Pank2 (Pantothenate kinase 2, mitochondrial) in Mus musculus

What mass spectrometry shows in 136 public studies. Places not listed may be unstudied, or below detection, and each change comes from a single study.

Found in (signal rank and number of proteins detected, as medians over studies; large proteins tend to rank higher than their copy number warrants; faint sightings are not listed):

late 2-cell embryo [rank 320 of 5200 (2 studies, 240 to 410)]
MII oocytes [rank 340 of 5200 (2 studies, 270 to 410)]
late 1-cell embryo [rank 360 of 5200 (2 studies, 280 to 430)]
4-cell embryo [rank 290 of 1400 (3 studies, 240 to 550)]
8-cell embryo [rank 320 of 1400 (3 studies, 230 to 510)]
full-grown oocytes [rank 560 of 4200 (1 study)]
morula [rank 500 of 2400 (4 studies, 270 to 1600)]
oocytes [rank 580 of 2800 (6 studies, 500 to 3800)]
blastocyst [rank 920 of 4000 (2 studies, 680 to 1200)]
2-cell embryo [rank 590 of 1500 (1 study)]
metaphase II oocytes [rank 630 of 1600 (1 study)]
1-cell embryo [rank 640 of 1500 (1 study)]
germinal vesicle oocytes [rank 1000 of 3800 (2 studies, 640 to 1400)]
oocytes and preimplantation embryos [rank 920 of 2600 (1 study)]
mini-oocytes [rank 1500 of 6000 (1 study)]
induced regulatory T cells [rank 1600 of 3800 (1 study)]
round spermatids [rank 1900 of 5200 (1 study)]
cortex [rank 2600 of 6700 (1 study)]
small intestine [rank 2300 of 5200 (1 study)]
thalamus [rank 3200 of 8800 (1 study)]
B cells [rank 3100 of 6800 (2 studies, 3000 to 3100)]
testis [rank 3100 of 6600 (6 studies, 2400 to 4900)]
intestine [rank 2600 of 4500 (1 study)]
Hepa 1-6 cells [rank 3500 of 7800 (1 study)]
anterior presomitic mesoderm [rank 3500 of 7500 (1 study)]
nucleus pulposus [rank 2700 of 4300 (1 study)]
activated B cells [rank 3700 of 7800 (2 studies, 3300 to 4000)]
olfactory bulb [rank 3000 of 5200 (2 studies, 2100 to 3900)]
somites [rank 3600 of 7500 (1 study)]
posterior presomitic mesoderm [rank 3600 of 7400 (1 study)]
bone marrow neutrophils [rank 2800 of 4200 (1 study)]
spermatogonia [rank 2900 of 4600 (1 study)]
dentate gyrus [rank 3000 of 4700 (1 study)]
LLC cells [rank 3200 of 5500 (1 study)]
lung neutrophils [rank 2800 of 4200 (1 study)]
Th2 cells [rank 3700 of 7200 (2 studies, 3600 to 3800)]
ML-1 cells [rank 3800 of 7100 (1 study)]
CD4+ T cells [rank 3800 of 7200 (4 studies, 2400 to 4500)]
striatum [rank 3700 of 6500 (3 studies, 3300 to 4100)]
spinal cord stem cell cultures [rank 4000 of 7700 (1 study)]
prefrontal cortex [rank 3700 of 6400 (1 study)]
kidney tubules [rank 3600 of 6100 (2 studies, 2800 to 4400)]
T cells [rank 4000 of 7400 (1 study)]
embryonic stem cells [rank 3600 of 5700 (3 studies, 3300 to 4100)]
nucleus accumbens [rank 3500 of 5400 (1 study)]
brain [rank 4200 of 7600 (9 studies, middle half 4000 to 4900)]
neuroblastoma tumor [rank 4400 of 8200 (2 studies, 4000 to 4800)]
Th17 cells [rank 3800 of 6000 (1 study)]
subcutaneous white adipose tissue [rank 3800 of 6100 (1 study)]
cerebral cortex [rank 4000 of 6800 (2 studies, 3000 to 5000)]
hippocampus [rank 4000 of 6800 (7 studies, 2200 to 5000)]
bone marrow inflammatory monocytes [rank 4000 of 6700 (1 study)]
gonadal adipose tissue [rank 3900 of 6400 (1 study)]
thymus [rank 4400 of 8000 (1 study)]
primary myoblasts [rank 3800 of 6000 (1 study)]
embryonic fibroblasts [rank 4300 of 7700 (3 studies, 4300 to 5100)]
CD8+ T cells [rank 4200 of 6900 (6 studies, 3100 to 4600)]
cytotoxic T cells [rank 4100 of 6800 (3 studies, 4100 to 4300)]
spinal cord macrophages [rank 4600 of 8400 (1 study)]
microglia [rank 4300 of 7400 (3 studies, 4000 to 5600)]
BV-2 cells [rank 4600 of 8100 (1 study)]
thoracic aorta [rank 4700 of 7900 (1 study)]
C2C12 cells [rank 4500 of 7200 (1 study)]
NIH-3T3 cells [rank 4400 of 6800 (1 study)]
cultured microglia [rank 4500 of 7000 (1 study)]
lung [rank 4800 of 7900 (5 studies, 4200 to 5000)]
mast cells [rank 4400 of 6600 (1 study)]
γδT17 cells [rank 4200 of 6100 (1 study)]
bone marrow-derived macrophages [rank 4500 of 7100 (4 studies, 3700 to 5600)]
colon [rank 5100 of 8800 (3 studies, 3200 to 5800)]
lymph node T cells [rank 4600 of 7000 (1 study)]
hematopoietic progenitor cells [rank 4500 of 6600 (1 study)]
kidney [rank 5000 of 7900 (5 studies, 2900 to 6300)]
large intestine [rank 4800 of 7300 (1 study)]
liver [rank 5000 of 7400 (11 studies, middle half 3500 to 5900)]
spleen [rank 5300 of 8300 (3 studies, 5100 to 5800)]
ovary [rank 5200 of 7900 (1 study)]
visceral adipose tissue [rank 5600 of 8700 (1 study)]
subcutaneous adipose tissue [rank 5600 of 8700 (1 study)]
stomach [rank 5300 of 7700 (1 study)]
brown adipose tissue [rank 5400 of 7900 (1 study)]
IMG microglial cells [rank 5500 of 8100 (1 study)]
fibroblasts [rank 5400 of 7900 (1 study)]
glomeruli [rank 6100 of 9700 (1 study)]
hepatoma cells [rank 5700 of 8600 (1 study)]
kidney glomerulus [rank 5800 of 8800 (1 study)]

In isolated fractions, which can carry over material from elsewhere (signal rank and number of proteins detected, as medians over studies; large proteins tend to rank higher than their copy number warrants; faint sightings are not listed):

brain microvessels, microvascular fragments [rank 1700 of 9100 (1 study)]

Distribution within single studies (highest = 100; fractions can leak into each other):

4-cell embryo 100, late 2-cell embryo 94, morula 93, 8-cell embryo 91, down to blastocyst 34
small intestine 100, kidney 78, liver 53, subcutaneous white adipose tissue 47, down to stomach 26

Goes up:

allograft tumors of mouse melanoma cells grown in C57BL/6 mice; Ndufs4 knockout vs non-targeting control: 1.3-fold (n=4)
oocytes isolated from mouse ovaries; postnatal day 5 vs day 2: 2.8-fold (n=6)
oocytes isolated from mouse ovaries; postnatal day 10 vs day 5: 1.8-fold (n=6)
oocytes isolated from mouse ovaries; postnatal day 15 vs day 10: 2.4-fold (n=6)

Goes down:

primary B cells from mouse lymph nodes, activated in culture; LPS + IL-4 stimulation vs naive: 2.1-fold (n=3)
primary B cells from mouse lymph nodes; activated vs naive: 2.9-fold (n=3)
B cells purified from lymph nodes of adult C57BL/6 mice; anti-CD40 (40 h) vs naive: 1.8-fold (n=3)
B cells purified from lymph nodes of adult C57BL/6 mice; anti-CD40 + IL-4 (40 h) vs naive: 2.3-fold (n=3)
B cells purified from lymph nodes of adult C57BL/6 mice; anti-IgM (40 h) vs naive: 2.4-fold (n=3)
B cells purified from lymph nodes of adult C57BL/6 mice; anti-IgM + anti-CD40 (40 h) vs naive: 2.4-fold (n=3); this study has 2 more such comparisons
single pre-implantation mouse embryos; mTOR inhibitor (5 days) vs normal E4.5: quantified only in E4.5 normal (n=4)
mouse E14Tg2a embryonic stem cells; 2iL to serum/LIF for 3 days vs 2iL: 1.6-fold (n=3)
mouse MBEC4 brain microvascular endothelial cells; low arginine vs normal arginine medium, both with GCN2iB: 1.9-fold (n=3)
mouse MH22a hepatoma cells; tirapazamine-resistant subline (kept in 5 µM tirapazamine) vs parental line: 1.4-fold (n=3)
oocyte-like cells (mini-oocytes) induced in culture from mouse embryonic stem cells vs fully grown oocytes collected from ovaries of mice; 4F mini-oocytes (day 21) vs in vivo fully grown oocytes: 4.3-fold (n=3)
oocyte-like cells (mini-oocytes) induced in culture from mouse embryonic stem cells vs fully grown oocytes collected from ovaries of mice; 8F mini-oocytes (day 21) vs in vivo fully grown oocytes: 6.7-fold (n=3)
RAW264.7-Dox-Cas9 mouse macrophage cells with Cas9 induced by doxycycline; LPS vs untreated, in ROSA control knockout cells: 2.1-fold (n=3)

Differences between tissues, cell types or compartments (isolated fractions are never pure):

Mus musculus; cerebellum vs frontal cortex: 1.5-fold lower (n=8)

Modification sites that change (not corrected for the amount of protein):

S55 phosphorylation (Q7M753): mouse 3T3-L1 adipocytes differentiated in culture; LY2090314 (100 nM, 20 min) vs DMSO: 2.3-fold higher (n=4)
S55 phosphorylation (Q7M753): mouse NIH3T3 cell clones stably expressing human Erk1; BVD-523 vs no inhibitor, Erk1 R84S, day 3: 5.8-fold lower (n=3)
S56 phosphorylation (Q7M753): mouse Ba/F3 pro-B cells expressing JAK2 V617F; MEK inhibitor vs DMSO: 1.6-fold higher (n=4)
S56 phosphorylation (Q7M753): cultured hippocampal neurons from mouse embryos (DIV21); high KCl (56 mM, 5 min) vs low KCl (5.6 mM, 5 min): 1.5-fold lower (n=4)
S56 phosphorylation (Q7M753): mouse NIH3T3 cell clones stably expressing human Erk1; day 3 vs day 1 after plating, Erk1 R84H: 2.4-fold lower (n=3)
S56 phosphorylation (Q7M753): mouse NIH3T3 cell clones stably expressing human Erk1; BVD-523 vs no inhibitor, Erk1 R84S, day 3: 4.3-fold lower (n=3)